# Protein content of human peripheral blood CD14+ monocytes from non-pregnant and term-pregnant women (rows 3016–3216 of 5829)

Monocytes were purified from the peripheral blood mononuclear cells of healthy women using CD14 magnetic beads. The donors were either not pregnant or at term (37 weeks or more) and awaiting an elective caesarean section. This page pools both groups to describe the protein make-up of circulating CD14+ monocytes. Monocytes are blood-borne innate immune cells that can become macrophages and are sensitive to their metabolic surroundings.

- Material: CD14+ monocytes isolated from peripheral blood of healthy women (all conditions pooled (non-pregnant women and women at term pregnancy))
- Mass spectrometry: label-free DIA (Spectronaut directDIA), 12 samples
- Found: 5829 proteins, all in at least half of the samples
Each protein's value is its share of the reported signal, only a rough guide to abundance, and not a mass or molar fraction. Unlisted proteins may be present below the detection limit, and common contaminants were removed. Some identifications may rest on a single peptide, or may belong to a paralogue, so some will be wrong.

3016. LSM12, Protein LSM12 | 9.2 ppm
3017. ABCD1, ATP-binding cassette sub-family D member 1 | 9.2 ppm
3018. ZFPL1, Zinc finger protein-like 1 | 9.2 ppm
3019. LRRC14, Leucine-rich repeat-containing protein 14 | 9.2 ppm
3020. SLC25A23, Mitochondrial adenyl nucleotide antiporter SLC25A23 | 9.1 ppm
3021. RABEP2, Rab GTPase-binding effector protein 2 | 9.1 ppm
3022. STAM, Signal transducing adapter molecule 1 | 9.1 ppm
3023. HMGN1, Non-histone chromosomal protein HMG-14 | 9.1 ppm
3024. PDE6D, Retinal rod rhodopsin-sensitive cGMP 3',5'-cyclic phosphodiesterase subunit delta | 9.1 ppm
3025. WDR36, WD repeat-containing protein 36 | 9.1 ppm
3026. GUK1, Guanylate kinase | 9.1 ppm
3027. EIF2B5, Translation initiation factor eIF2B subunit epsilon | 9.1 ppm
3028. VAPB, Vesicle-associated membrane protein-associated protein B/C | 9.1 ppm
3029. DCAF8, DDB1- and CUL4-associated factor 8 | 9.1 ppm
3030. TUBB2A/TUBB2B, Tubulin beta-2A chain | 9.1 ppm
3031. EPB41, Protein 4.1 | 9.1 ppm
3032. IGHG3, Immunoglobulin heavy constant gamma 3 | 9.1 ppm
3033. IL1RN, Interleukin-1 receptor antagonist protein | 9 ppm
3034. PHLDB1, Pleckstrin homology-like domain family B member 1 | 9 ppm
3035. APOA1, Apolipoprotein A-I | 9 ppm
3036. MCCC1, Methylcrotonoyl-CoA carboxylase subunit alpha, mitochondrial | 9 ppm
3037. IRF3, Interferon regulatory factor 3 | 9 ppm
3038. MYO1E, Unconventional myosin-Ie | 9 ppm
3039. SHFL, Shiftless antiviral inhibitor of ribosomal frameshifting protein | 9 ppm
3040. RASA1, Ras GTPase-activating protein 1 | 9 ppm
3041. METTL9, Protein-L-histidine N-pros-methyltransferase | 9 ppm
3042. TXNIP, Thioredoxin-interacting protein | 9 ppm
3043. WDFY2, WD repeat and FYVE domain-containing protein 2 | 8.9 ppm
3044. PFKFB2, 6-phosphofructo-2-kinase/fructose-2,6-bisphosphatase 2 | 8.9 ppm
3045. EIF4E3, Eukaryotic translation initiation factor 4E type 3 | 8.9 ppm
3046. ZC3H15, Zinc finger CCCH domain-containing protein 15 | 8.9 ppm
3047. CWC22, Pre-mRNA-splicing factor CWC22 homolog | 8.9 ppm
3048. CMTM6, CKLF-like MARVEL transmembrane domain-containing protein 6 | 8.9 ppm
3049. CTBP2, C-terminal-binding protein 2 | 8.9 ppm
3050. HIDE1, Protein HIDE1 | 8.9 ppm
3051. PRIM2, DNA primase large subunit | 8.9 ppm
3052. CAMK1, Calcium/calmodulin-dependent protein kinase type 1 | 8.8 ppm
3053. POU2F1, POU domain, class 2, transcription factor 1 | 8.8 ppm
3054. TEX10, Testis-expressed protein 10 | 8.8 ppm
3055. DYNLT1, Dynein light chain Tctex-type 1 | 8.8 ppm
3056. PPP4R2, Serine/threonine-protein phosphatase 4 regulatory subunit 2 | 8.8 ppm
3057. CCNK, Cyclin-K | 8.8 ppm
3058. DCTD, Deoxycytidylate deaminase | 8.8 ppm
3059. TOR3A, Torsin-3A | 8.8 ppm
3060. MAN1A2, Mannosyl-oligosaccharide 1,2-alpha-mannosidase IB | 8.8 ppm
3061. RPS26, Small ribosomal subunit protein eS26 | 8.7 ppm
3062. MRI1, Methylthioribose-1-phosphate isomerase | 8.7 ppm
3063. LDAH, Lipid droplet-associated hydrolase | 8.7 ppm
3064. NT5DC1, 5'-nucleotidase domain-containing protein 1 | 8.7 ppm
3065. VPS52, Vacuolar protein sorting-associated protein 52 homolog | 8.7 ppm
3066. ATP11B, Phospholipid-transporting ATPase IF | 8.7 ppm
3067. PNPLA6, Patatin-like phospholipase domain-containing protein 6 | 8.7 ppm
3068. CTCF, Transcriptional repressor CTCF | 8.6 ppm
3069. UBFD1, Ubiquitin domain-containing protein UBFD1 | 8.6 ppm
3070. SART1, U4/U6.U5 tri-snRNP-associated protein 1 | 8.6 ppm
3071. IL18, Interleukin-18 | 8.6 ppm
3072. GLIPR1, Glioma pathogenesis-related protein 1 | 8.6 ppm
3073. RTN1, Reticulon-1 | 8.6 ppm
3074. CC2D1B, Coiled-coil and C2 domain-containing protein 1B | 8.6 ppm
3075. JAK1, Tyrosine-protein kinase JAK1 | 8.6 ppm
3076. BLOC1S4, Biogenesis of lysosome-related organelles complex 1 subunit 4 | 8.6 ppm
3077. SEC24A, Protein transport protein Sec24A | 8.6 ppm
3078. UBE3C, Ubiquitin-protein ligase E3C | 8.6 ppm
3079. PEAK3, Protein PEAK3 | 8.6 ppm
3080. GATD1, Glutamine amidotransferase-like class 1 domain-containing protein 1 | 8.6 ppm
3081. TCN1, Transcobalamin-1 | 8.6 ppm
3082. XPO4, Exportin-4 | 8.5 ppm
3083. BLOC1S1, Biogenesis of lysosome-related organelles complex 1 subunit 1 | 8.5 ppm
3084. TMBIM1, Protein lifeguard 3 | 8.5 ppm
3085. SAFB2, Scaffold attachment factor B2 | 8.5 ppm
3086. CCDC25, Coiled-coil domain-containing protein 25 | 8.5 ppm
3087. MYD88, Myeloid differentiation primary response protein MyD88 | 8.5 ppm
3088. PGGT1B, Geranylgeranyl transferase type-1 subunit beta | 8.5 ppm
3089. UBE2R2, Ubiquitin-conjugating enzyme E2 R2 | 8.5 ppm
3090. NAGPA, N-acetylglucosamine-1-phosphodiester alpha-N-acetylglucosaminidase | 8.4 ppm
3091. AKT2, RAC-beta serine/threonine-protein kinase | 8.4 ppm
3092. LSS, Lanosterol synthase | 8.4 ppm
3093. MRPS23, Small ribosomal subunit protein mS23 | 8.4 ppm
3094. CHURC1, Protein Churchill | 8.4 ppm
3095. ANKRD2, Ankyrin repeat domain-containing protein 2 | 8.4 ppm
3096. STK38L, Serine/threonine-protein kinase 38-like | 8.4 ppm
3097. TBC1D10B, TBC1 domain family member 10B | 8.4 ppm
3098. ADI1, Acireductone dioxygenase | 8.4 ppm
3099. SLC4A1AP, Kanadaptin | 8.4 ppm
3100. STRN4, Striatin-4 | 8.4 ppm
3101. EPN1, Epsin-1 | 8.4 ppm
3102. GP1BA, Platelet glycoprotein Ib alpha chain | 8.3 ppm
3103. FCGR3A, Low affinity immunoglobulin gamma Fc region receptor III-A | 8.3 ppm
3104. ITPRIP, Inositol 1,4,5-trisphosphate receptor-interacting protein | 8.3 ppm
3105. POGZ, Pogo transposable element with ZNF domain | 8.3 ppm
3106. RXRA, Retinoic acid receptor RXR-alpha | 8.3 ppm
3107. PFN3, Profilin-3 | 8.3 ppm
3108. GALNT4, Polypeptide N-acetylgalactosaminyltransferase 4 | 8.3 ppm
3109. ERC1, ELKS/Rab6-interacting/CAST family member 1 | 8.3 ppm
3110. RAB34, Ras-related protein Rab-34 | 8.3 ppm
3111. CD37, Leukocyte antigen CD37 | 8.3 ppm
3112. HPF1, Histone PARylation factor 1 | 8.3 ppm
3113. PRPF3, U4/U6 small nuclear ribonucleoprotein Prp3 | 8.2 ppm
3114. STK39, STE20/SPS1-related proline-alanine-rich protein kinase | 8.2 ppm
3115. VIRMA, Protein virilizer homolog | 8.2 ppm
3116. FTO, Alpha-ketoglutarate-dependent dioxygenase FTO | 8.2 ppm
3117. INTS1, Integrator complex subunit 1 | 8.2 ppm
3118. IPO8, Importin-8 | 8.2 ppm
3119. HINT3, Adenosine 5'-monophosphoramidase HINT3 | 8.2 ppm
3120. ABCB10, ATP-binding cassette sub-family B member 10, mitochondrial | 8.2 ppm
3121. TRIR, Telomerase RNA component interacting RNase | 8.2 ppm
3122. RNF31, E3 ubiquitin-protein ligase RNF31 | 8.2 ppm
3123. WDR70, WD repeat-containing protein 70 | 8.2 ppm
3124. SBDS, Ribosome maturation protein SBDS | 8.1 ppm
3125. ARAF, Serine/threonine-protein kinase A-Raf | 8.1 ppm
3126. NCALD, Neurocalcin-delta | 8.1 ppm
3127. MRPS7, Small ribosomal subunit protein uS7m | 8.1 ppm
3128. PTP4A2, Protein tyrosine phosphatase type IVA 2 | 8.1 ppm
3129. PURB, Transcriptional regulator protein Pur-beta | 8.1 ppm
3130. PKP1, Plakophilin-1 | 8.1 ppm
3131. TACC1, Transforming acidic coiled-coil-containing protein 1 | 8.1 ppm
3132. MT-ND5, NADH-ubiquinone oxidoreductase chain 5 | 8.1 ppm
3133. FAM136A, Protein FAM136A | 8.1 ppm
3134. PPP4R1, Serine/threonine-protein phosphatase 4 regulatory subunit 1 | 8.1 ppm
3135. BNIP1, Vesicle transport protein SEC20 | 8.1 ppm
3136. CTNNA1, Catenin alpha-1 | 8.1 ppm
3137. SLFN11, Schlafen family member 11 | 8.1 ppm
3138. COA6, Cytochrome c oxidase assembly factor 6 homolog | 8.1 ppm
3139. ACADSB, Short/branched chain specific acyl-CoA dehydrogenase, mitochondrial | 8.1 ppm
3140. NSDHL, Sterol-4-alpha-carboxylate 3-dehydrogenase, decarboxylating | 8.1 ppm
3141. PDE4DIP, Myomegalin | 8 ppm
3142. ELOVL5, Very long chain fatty acid elongase 5 | 8 ppm
3143. ZFR, Zinc finger RNA-binding protein | 8 ppm
3144. SPN, Leukosialin | 8 ppm
3145. TK2, Thymidine kinase 2, mitochondrial | 8 ppm
3146. RBM12B, RNA-binding protein 12B | 8 ppm
3147. PDCD11, Protein RRP5 homolog | 8 ppm
3148. VKORC1L1, Vitamin K epoxide reductase complex subunit 1-like protein 1 | 8 ppm
3149. COA3, Cytochrome c oxidase assembly factor 3 homolog, mitochondrial | 8 ppm
3150. IFIT5, Interferon-induced protein with tetratricopeptide repeats 5 | 8 ppm
3151. TXN2, Thioredoxin, mitochondrial | 7.9 ppm
3152. LAS1L, Ribosomal biogenesis protein LAS1L | 7.9 ppm
3153. WBP2, WW domain-binding protein 2 | 7.9 ppm
3154. NME2P1, Putative nucleoside diphosphate kinase | 7.9 ppm
3155. ITCH, E3 ubiquitin-protein ligase Itchy homolog | 7.9 ppm
3156. SELENOT, Thioredoxin reductase-like selenoprotein T | 7.9 ppm
3157. SRA1, Steroid receptor RNA activator 1 | 7.9 ppm
3158. ARFGEF2, Brefeldin A-inhibited guanine nucleotide-exchange protein 2 | 7.9 ppm
3159. BAZ1A, Bromodomain adjacent to zinc finger domain protein 1A | 7.9 ppm
3160. WDR18, WD repeat-containing protein 18 | 7.9 ppm
3161. GTPBP1, GTP-binding protein 1 | 7.9 ppm
3162. FECH, Ferrochelatase, mitochondrial | 7.9 ppm
3163. PSMG2, Proteasome assembly chaperone 2 | 7.8 ppm
3164. LEMD3, Inner nuclear membrane protein Man1 | 7.8 ppm
3165. MRPL4, Large ribosomal subunit protein uL4m | 7.8 ppm
3166. LYSMD2, LysM and putative peptidoglycan-binding domain-containing protein 2 | 7.8 ppm
3167. WASHC2C, WASH complex subunit 2C | 7.8 ppm
3168. GRAMD4, GRAM domain-containing protein 4 | 7.8 ppm
3169. DNAJB12, DnaJ homolog subfamily B member 12 | 7.8 ppm
3170. MSH6, DNA mismatch repair protein Msh6 | 7.8 ppm
3171. NFAM1, NFAT activation molecule 1 | 7.8 ppm
3172. CCDC124, Coiled-coil domain-containing protein 124 | 7.8 ppm
3173. INTS10, Integrator complex subunit 10 | 7.8 ppm
3174. ROGDI, Protein rogdi homolog | 7.8 ppm
3175. DHODH, Dihydroorotate dehydrogenase (quinone), mitochondrial | 7.8 ppm
3176. UBXN7, UBX domain-containing protein 7 | 7.8 ppm
3177. GABPA, GA-binding protein alpha chain | 7.7 ppm
3178. NDUFA7, NADH dehydrogenase [ubiquinone] 1 alpha subcomplex subunit 7 | 7.7 ppm
3179. ARGLU1, Arginine and glutamate-rich protein 1 | 7.7 ppm
3180. LARP7, La-related protein 7 | 7.7 ppm
3181. HGH1, Protein HGH1 homolog | 7.7 ppm
3182. SCO1, Protein SCO1 homolog, mitochondrial | 7.7 ppm
3183. TSR1, Pre-rRNA-processing protein TSR1 homolog | 7.7 ppm
3184. ASCC1, Activating signal cointegrator 1 complex subunit 1 | 7.6 ppm
3185. TOMM22, Mitochondrial import receptor subunit TOM22 homolog | 7.6 ppm
3186. MLYCD, Malonyl-CoA decarboxylase, mitochondrial | 7.6 ppm
3187. PPP1R3D, Protein phosphatase 1 regulatory subunit 3D | 7.6 ppm
3188. JAGN1, Protein jagunal homolog 1 | 7.6 ppm
3189. LPP, Lipoma-preferred partner | 7.6 ppm
3190. ST7, Suppressor of tumorigenicity 7 protein | 7.6 ppm, found in 11 of 12
3191. PIK3C3, Phosphatidylinositol 3-kinase catalytic subunit type 3 | 7.6 ppm
3192. TRAPPC12, Trafficking protein particle complex subunit 12 | 7.6 ppm
3193. JMJD6, Bifunctional arginine demethylase and lysyl-hydroxylase JMJD6 | 7.6 ppm
3194. ATP5IF1, ATPase inhibitor, mitochondrial | 7.6 ppm
3195. PES1, Pescadillo homolog | 7.6 ppm
3196. ASPSCR1, Tether containing UBX domain for GLUT4 | 7.6 ppm
3197. STAG1, Cohesin subunit SA-1 | 7.5 ppm
3198. PUM2, Pumilio homolog 2 | 7.5 ppm
3199. NFKBIB, NF-kappa-B inhibitor beta | 7.5 ppm
3200. BLOC1S2, Biogenesis of lysosome-related organelles complex 1 subunit 2 | 7.5 ppm
3201. TRIM26, Tripartite motif-containing protein 26 | 7.5 ppm
3202. PARP10, Protein mono-ADP-ribosyltransferase PARP10 | 7.5 ppm
3203. DR1, Protein Dr1 | 7.5 ppm
3204. ELOVL1, Very long chain fatty acid elongase 1 | 7.5 ppm
3205. UNC119, Protein unc-119 homolog A | 7.5 ppm
3206. MEGF9, Multiple epidermal growth factor-like domains protein 9 | 7.5 ppm
3207. CD84, SLAM family member 5 | 7.5 ppm
3208. TMEM50A, Transmembrane protein 50A | 7.5 ppm
3209. SIGLEC5, Sialic acid-binding Ig-like lectin 5 | 7.4 ppm
3210. NHP2, H/ACA ribonucleoprotein complex subunit 2 | 7.4 ppm
3211. GALC, Galactocerebrosidase | 7.4 ppm
3212. ASPM, Abnormal spindle-like microcephaly-associated protein | 7.4 ppm
3213. CNIH4, Protein cornichon homolog 4 | 7.4 ppm
3214. MRM3, rRNA methyltransferase 3, mitochondrial | 7.4 ppm
3215. CNK3/IPCEF1/IPCEF1, CNK3/IPCEF1 fusion protein | 7.4 ppm
3216. NDUFB1, NADH dehydrogenase [ubiquinone] 1 beta subcomplex subunit 1 | 7.4 ppm